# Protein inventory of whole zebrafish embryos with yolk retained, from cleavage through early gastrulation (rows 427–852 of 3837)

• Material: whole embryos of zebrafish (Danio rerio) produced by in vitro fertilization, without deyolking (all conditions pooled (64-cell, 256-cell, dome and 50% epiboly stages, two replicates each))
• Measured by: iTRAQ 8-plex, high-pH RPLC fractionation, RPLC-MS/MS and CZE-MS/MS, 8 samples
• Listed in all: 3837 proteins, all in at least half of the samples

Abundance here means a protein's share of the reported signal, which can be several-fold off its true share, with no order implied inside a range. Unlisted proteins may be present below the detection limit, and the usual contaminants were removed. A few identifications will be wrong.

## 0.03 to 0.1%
Gene or accession	Protein
A0A0G2KCW6	
A0A0G2KGL2	
A0A0R4IA33	
A0A0R4IFL5	
A0A0R4IKV1	
A0A0R4IN76	
A0A0R4IPV1	
A0A0R4IQ83	
A0A0R4IR75	
A0A0R4IUB7	
A0A0R4IVF6	
A0A0R4IXL0	
A0A0R4IY34	
A0A0R4IYL8	
A0A0R4IYR2	
A0A0R4IYU4	
A0A1L1QZF2	
A0A1L1QZG0	
A0A286YA64	
A0A2R8PVJ3	
A0A2R8QC07	
A0A2R8QNG9	
A0A2R8QRI6	
A0A2R8RHW2	
A8E7G6	
A9C3Q5	
abce1	ATP-binding cassette sub-family E member 1
acaca	acetyl-CoA carboxylase
adh8b	Alcohol dehydrogenase 8b
adsl	Adenylosuccinate lyase
afg3l2	AFG3-like AAA ATPase 2
ahnak	AHNAK nucleoprotein
aldh3b1	Aldehyde dehydrogenase
alox5b.3	Arachidonate 5-lipoxygenase b, tandem duplicate 3
ankrd49	Ankyrin repeat domain 49
ap2b1	AP complex subunit beta
apex1	DNA repair nuclease APEX1
arpp19b	cAMP-regulated phosphoprotein 19b
atl3	Atlastin 3
atp1a1a.1	Sodium/potassium-transporting ATPase subunit alpha
B0R028	
B0R0V1	
B0S5C5	
B0S5D9	
B0UYL5	
B0V1K1	
B8A558	
B8A5D3	
B8A5V6	
B8JJ32	
B8JL46	
c1qbp	Complement component 1 Q subcomponent-binding protein, mitochondrial
capza1b	F-actin-capping protein subunit alpha
cbr1	carbonyl reductase (NADPH)
ccdc124	Coiled-coil domain-containing protein 124
cfl1l	Cfl1 protein
chmp2b	Charged multivesicular body protein 2b
chmp4c	Charged multivesicular body protein 4c
chmp5	Charged multivesicular body protein 5
cirbpa	Cold-inducible RNA-binding protein A
ckap5	Cytoskeleton-associated protein 5
cndp2	Cytosolic non-specific dipeptidase
copb1	Coatomer subunit beta
copg2	Coatomer subunit gamma-2
cotl1	Coactosin-like protein
cox6b2	Cytochrome c oxidase subunit
cpda	Carboxypeptidase D
cs	Citrate synthase, mitochondrial
cyc1	Cytochrome c1, heme protein, mitochondrial
ddi2	Protein DDI1 homolog 2
ddx4	RNA helicase
ddx61	RNA helicase
dnajc2	DnaJ homolog subfamily C member 2
dnajc9	DnaJ homolog subfamily C member 9
dnm1l	Dynamin-1-like protein
dnm2a	Dynamin-2
dpp3	Dipeptidyl peptidase 3
dye	Nuclear pore complex protein Nup93
dync1i2a	Dynein, cytoplasmic 1, intermediate chain 2a
E7F0H8	
E7F4R9	
E7FF41	
E7FFZ3	
E9QGG9	
edc4	Enhancer of mRNA-decapping protein 4
eea1	Early endosome antigen 1
eif2s1b	Eukaryotic translation initiation factor 2 subunit 1
eif2s3	Eukaryotic translation initiation factor 2 subunit 3
eif3l	Eukaryotic translation initiation factor 3 subunit L
eif4h	Eukaryotic translation initiation factor 4H
eif5a	Eukaryotic translation initiation factor 5A-1
elob	Elongin-B
etfa	Electron transfer flavoprotein subunit alpha
F1Q7J1	
F1Q820	
F1Q825	
F1QCD4	
F1QEP5	
F1QFN3	
F1QFR6	
F1QFW5	
F1QHE5	
F1QLH1	
F1QLH9	
F1QNA0	
F1QRM9	
F1QTZ4	
F1QUV7	
F1QY35	
F1R3I6	
F1R446	
F1R6L3	
F1R8B4	
F1RBS6	
F1RCB2	
F6NLI6	
fh	Fumarate hydratase, mitochondrial
fi16e01	Uncharacterized protein LOC327541
fubp1	Far upstream element (FUSE)-binding protein 1
g3bp2b	Uncharacterized protein LOC406683
gatd3	Glutamine amidotransferase-like class 1 domain-containing protein 3, mitochondrial
gys1	Glycogen [starch] synthase
H0WED7	
hat1	Histone acetyltransferase type B catalytic subunit
hnrnpa0l	Heterogeneous nuclear ribonucleoprotein A0,-like
hnrnpm	Heterogeneous nuclear ribonucleoprotein M
hsd17b10	3-hydroxyacyl-CoA dehydrogenase type-2
hsd17b12a	Very-long-chain 3-oxoacyl-CoA reductase-A
I3ISU7	
iars2	isoleucine--tRNA ligase
idh3g	Isocitrate dehydrogenase [NAD] subunit, mitochondrial
khdrbs1a	KH domain-containing, RNA-binding, signal transduction-associated protein 1
kif5ba	Kinesin-like protein
kpnb3	Importin-5
lsm14b	LSM family member 14B
map2k2a	Dual specificity mitogen-activated protein kinase kinase 2
mccc1	Methylcrotonoyl-CoA carboxylase subunit alpha, mitochondrial
mcmbp	Mini-chromosome maintenance complex-binding protein
mtap	S-methyl-5'-thioadenosine phosphorylase
mtarc1	Mitochondrial amidoxime-reducing component 1
mtch2	Mitochondrial carrier homolog 2
mydgf	Myeloid-derived growth factor
naca	Nascent polypeptide-associated complex subunit alpha
nap1l1	Nap1l1 protein
nasp	Nuclear autoantigenic sperm protein
ncln	BOS complex subunit ncln
nsfb	Vesicle-fusing ATPase
nudcd1	NudC domain-containing protein 1
ola1	Obg-like ATPase 1
org	Oogenesis-related
pafah1b1a	Lissencephaly-1 homolog A
pdap1a	Pdgfa-associated protein 1a
pdhb	Pyruvate dehydrogenase E1 component subunit beta
pfdn2	Prefoldin subunit 2
pfklb	ATP-dependent 6-phosphofructokinase
phgdh	D-3-phosphoglycerate dehydrogenase
pithd1	PITH domain-containing protein 1
piwil1	Piwi-like protein 1
ppid	Peptidyl-prolyl cis-trans isomerase D
ppp2r2ab	Serine/threonine-protein phosphatase 2A 55 kDa regulatory subunit B
ppp5c	Serine/threonine-protein phosphatase
prmt1	type I protein arginine methyltransferase
psma2b	Proteasome subunit alpha type
psma3	Proteasome subunit alpha type
psma5	Proteasome subunit alpha type
psmb7	Proteasome subunit beta
psmc5	26S proteasome regulatory subunit 8
psmd11a	26S proteasome non-ATPase regulatory subunit 11A
psmd12	26S proteasome non-ATPase regulatory subunit 12
pycr1b	Pyrroline-5-carboxylate reductase
Q1LWG2	
Q5TYZ5	
Q6NV13	
Q6NYJ5	
Q7T2C8	
rab1ba	ZRAB1B, member RAS oncogene family a
rab41	RAB41, member RAS oncogene family
rfc1	Replication factor C subunit 1
rpl11	Large ribosomal subunit protein uL5
rpl15	Ribosomal protein L15
rpl27	Large ribosomal subunit protein eL27
rpl30	Large ribosomal subunit protein eL30
rps13	Small ribosomal subunit protein uS15
rps18	Small ribosomal subunit protein uS13
rps19	Small ribosomal subunit protein eS19
rps21	Small ribosomal subunit protein eS21
rps27.2	40S ribosomal protein S27
rps28	Small ribosomal subunit protein eS28
rps5	Small ribosomal subunit protein uS7
rpsa	Small ribosomal subunit protein uS2
rrm1	Ribonucleoside-diphosphate reductase large subunit
rrm2	Ribonucleoside-diphosphate reductase subunit M2
rtca	RNA 3'-terminal phosphate cyclase
rtcb	RNA-splicing ligase RtcB homolog
ruvbl1	RuvB-like 1
ruvbl2	RuvB-like 2
sacm1la	Phosphatidylinositol-3-phosphatase SAC1-A
scarb1	Scavenger receptor class B member 1
sdhb	Succinate dehydrogenase [ubiquinone] iron-sulfur subunit, mitochondrial
sec31b	Protein transport protein Sec31A
serbp1a	SERPINE1 mRNA-binding protein 1 isoform X1
sf3b3	Splicing factor 3B subunit 3
si:ch1073-159d7.2	Histone H4
si:ch211-140m22.7	ATP synthase peripheral stalk subunit F6, mitochondrial
si:ch211-251f6.7	Fish-egg lectin-like precursor
si:dkey-152b24.6	1-phosphatidylinositol phosphodiesterase-like isoform X1
si:dkey-229d11.5	Dentin sialophosphoprotein
si:dkey-87o1.2	Si:dkey-87o1.2
si:dkeyp-46h3.6	L-rhamnose-binding lectin CSL3
siva1	Apoptosis regulatory protein Siva
skp1	S-phase kinase-associated protein 1
slc43a1a	Solute carrier family 43 member 1a
smarca4a	Brahma protein-like protein 1
smc4	Structural maintenance of chromosomes protein
snap23.1	Synaptosomal-associated protein
sord	Sorbitol dehydrogenase
srm	Spermidine synthase
ssbp1	Single-stranded DNA-binding protein, mitochondrial
sugt1	Protein SGT1 homolog
supt16h	FACT complex subunit
tes	Testin
tma7	Translation machinery-associated protein 7
tmed10	Tmed10 protein
trap1	Heat shock protein 75 kDa, mitochondrial
txndc12	Thioredoxin domain-containing protein 12
ube2v2	Ubiquitin-conjugating enzyme E2 variant 2
uchl5	Ubiquitin carboxyl-terminal hydrolase
ugp2b	UTP--glucose-1-phosphate uridylyltransferase
uhrf1	E3 ubiquitin-protein ligase UHRF1
uqcrb	Cytochrome b-c1 complex subunit 7
uqcrc2a	Ubiquinol-cytochrome c reductase core protein 2a
usp10	Ubiquitin carboxyl-terminal hydrolase
usp7	Ubiquitin carboxyl-terminal hydrolase 7
vapb	VAMP (vesicle-associated membrane protein)-associated protein B and C
vat1	Synaptic vesicle membrane protein VAT-1 homolog
vps4b	vesicle-fusing ATPase
wdhd1	WD repeat and HMG-box DNA-binding protein 1
wu:fi12h07	Uncharacterized protein LOC550326 precursor
wu:fi41b10	Uncharacterized protein LOC791752 precursor
X1WC46	
X1WD71	
zgc:100918	Ras-related protein rab7-like
zgc:56235	Non-selective voltage-gated ion channel VDAC3
zp3c	Uncharacterized protein LOC563179 isoform b

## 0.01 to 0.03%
Id	Description
A0A0G2KHK8	
A0A0G2KZA4	
A0A0R4IJR6	
A0A140LGM4	
A0A1L1QZE0	
A0A286YA65	
A0A2R8PZB6	
A0A2R8Q549	
A0A2R8QLZ5	
A0A2R8RWF2	
A2ARG7	
A8DZJ0	
A9C3Q7	
abat	4-aminobutyrate aminotransferase, mitochondrial
abhd14a	Protein ABHD14A
aco1	Cytoplasmic aconitate hydratase
arpc1a	Actin-related protein 2/3 complex subunit
ascc3	Activating signal cointegrator 1 complex subunit 3
asl	Argininosuccinate lyase
atp5if1b	ATPase inhibitor B, mitochondrial
B0S6K3	
B7ZVK0	
B8JL29	
B8JM11	
banf1	Barrier-to-autointegration factor
cbx3a	Chromobox homolog 3a (HP1 gamma homolog, Drosophila)
celf1	CUGBP Elav-like family member 1
chchd3a	Coiled-coil-helix-coiled-coil-helix domain containing 3a isoform 2
cisd1	CDGSH iron sulfur domain 1
cnbpa	CCHC-type zinc finger, nucleic acid binding protein a isoform X1
cops3	COP9 signalosome complex subunit 3
cox4i1	Cytochrome c oxidase subunit 4
cox6c	Cytochrome c oxidase subunit 6C
cpt2	Carnitine O-palmitoyltransferase 2, mitochondrial
creld2	Cysteine-rich with EGF-like domain protein 2
ctnna1	Catenin alpha-1
cyp20a1	Cytochrome P450 20A1
dap1b	Death-associated protein-like 1 homolog
ddost	Dolichyl-diphosphooligosaccharide--protein glycosyltransferase 48 kDa subunit
ddx5	RNA helicase
dglucy	D-glutamate cyclase, mitochondrial
dhx15	ATP-dependent RNA helicase DHX15
dnpep	Aspartyl aminopeptidase
E7F0V5	
E7F3N4	
E7F8T4	
E7FCP7	
E9QFS3	
E9QH15	
eif1axb	Eukaryotic translation initiation factor 4C
eif3ea	Eukaryotic translation initiation factor 3 subunit E-A
eif3g	Eukaryotic translation initiation factor 3 subunit G
eif3i	Eukaryotic translation initiation factor 3 subunit I
eno1a	phosphopyruvate hydratase
erp44	Endoplasmic reticulum protein 44
F1Q6S1	
F1Q7F3	
F1QBD7	
F1QEB3	
F1QEY7	
F1QJ56	
F1QLT9	
F1QSB3	
F1QTS3	
F1QYH5	
F1R1R7	
F1R378	
F1R4B7	
F1R9I0	
F1RD57	
fam136a	Protein FAM136A
fkbp4	peptidylprolyl isomerase
fkbp8	peptidylprolyl isomerase
ftr86	FinTRIM family, member 86
g6pd	Glucose-6-phosphate 1-dehydrogenase
galnt2	Polypeptide N-acetylgalactosaminyltransferase
gemin5	Gem (nuclear organelle)-associated protein 5
get3	ATPase GET3
gkap1	G kinase-anchoring protein 1
glrx5	Glutaredoxin-related protein 5, mitochondrial
gmppb	Mannose-1-phosphate guanylyltransferase catalytic subunit beta
golga4	Golgin A4
grnb	Granulin b
gsnb	Gelsolin
hadh	Hydroxyacyl-coenzyme A dehydrogenase, mitochondrial
hmmr	Hyaluronan mediated motility receptor
hspa14	Heat shock 70 kDa protein 14
idh3b	Isocitrate dehydrogenase [NAD] subunit, mitochondrial
ipo11	Importin-11
ipo4	Importin-4
ipo7	Importin-7
kif11	Kinesin family member 11
l2hgdh	L-2-hydroxyglutarate dehydrogenase, mitochondrial
lasp1	LIM and SH3 domain protein 1
lmf2b	Lipase maturation factor
lmo7b	LIM domain 7b
LOC100536860	Zona pellucida sperm-binding protein 3
lrrc59	Leucine-rich repeat-containing protein 59
lsm14ab	C19orf13-like protein
map2k6	Dual specificity mitogen-activated protein kinase kinase 6
marcksb	Myristoylated alanine-rich C-kinase substrate
mcts1	Malignant T-cell-amplified sequence 1
me2	Malic enzyme
mical1	[F-actin]-monooxygenase mical1
MLC3SM	Myosin light chain alkali, smooth-muscle isoform
mtpn	Myotrophin
myof	Myoferlin
naa10	N-terminal amino-acid N(alpha)-acetyltransferase NatA
napab	N-ethylmaleimide sensitive fusion protein attachment protein alpha
naxe	NAD(P)H-hydrate epimerase
ndrg1a	N-myc downstream regulated gene 1 protein, ndrg1
ndufv1	NADH dehydrogenase [ubiquinone] flavoprotein 1, mitochondrial
nedd8	Ubiquitin-like protein NEDD8
nono	Non-POU domain-containing octamer-binding protein
nup205	Nuclear pore complex protein Nup205
opa1	Dynamin-like GTPase OPA1, mitochondrial
osbp	Oxysterol-binding protein
ovch1	Acrosin
pabpc1a	Polyadenylate-binding protein 1A
pfdn1	Prefoldin subunit 1
pfdn4	Prefoldin subunit 4
pgrmc2	Membrane-associated progesterone receptor component 2
plk1	Serine/threonine-protein kinase PLK
pola1	DNA polymerase
ppm1bb	Protein phosphatase 1B
ppme1	Protein phosphatase methylesterase 1
ppp2cb	Serine/threonine-protein phosphatase
ppp2r1ba	Protein phosphatase 2, regulatory subunit A, beta a
prkdc	DNA-dependent protein kinase catalytic subunit
prps1b	Ribose-phosphate pyrophosphokinase 1
prrc2c	Proline-rich coiled-coil 2C
psmb3	Proteasome subunit beta
psmd13	26S proteasome non-ATPase regulatory subunit 13
psmd4b	26S proteasome non-ATPase regulatory subunit 4
psmd8	26S proteasome non-ATPase regulatory subunit 8
Q1LVV8	
Q1LY31	
Q5XFY1	
Q6NSN3	
Q6PC68	
Q6TNP9	
rac1a	small monomeric GTPase
rap1b	Ras-related protein Rap-1b
rbbp7	Histone-binding protein RBBP7
rbm4.3	RNA-binding motif protein 4.3
rcc2	Protein RCC2 homolog
rif1	Replication timing regulatory factor 1
rpl31	Large ribosomal subunit protein eL31
rpl36	Large ribosomal subunit protein eL36
rplp0	Large ribosomal subunit protein uL10
rplp2b	Large ribosomal subunit protein P2
rps23	Small ribosomal subunit protein uS12
rps6ka1	Ribosomal protein S6 kinase a, polypeptide 1
rps7	Small ribosomal subunit protein eS7
sec22bb	Vesicle-trafficking protein SEC22b-B
sec23a	Protein transport protein Sec23A
sec61b	Protein transport protein Sec61 subunit beta
selenbp1	Methanethiol oxidase
septin2	Septin
sgta	Small glutamine-rich tetratricopeptide repeat-containing protein alpha
sh3glb2b	Endophilin-B2b isoform X6
si:ch211-11k18.4	Si:ch211-11k18.4
si:dkey-276j7.1	Si:dkey-276j7.1
snrpd2	Small nuclear ribonucleoprotein Sm D2
snx6	Sorting nexin
stam2	Signal transducing adapter molecule 2
strap	Serine-threonine kinase receptor-associated protein
tacc3	Transforming acidic coiled-coil-containing protein 3 isoform X1
tbca	Tubulin-specific chaperone A
tpi1b	Triosephosphate isomerase B
ttc27	Tetratricopeptide repeat protein 27
uba5	Ubiquitin-like modifier-activating enzyme 5
ube2l3a	E2 ubiquitin-conjugating enzyme
ubl4a	Ubiquitin-like protein 4A
umps	Uridine 5'-monophosphate synthase
uqcrc2b	Cytochrome b-c1 complex subunit 2, mitochondrial
vcla	Vinculin
vtnb	Vitronectin b
wdr18	WD repeat-containing protein 18
X1WC78	
zc3h15	Zinc finger CCCH domain-containing protein 15
zgc:171534	Uncharacterized protein LOC100141330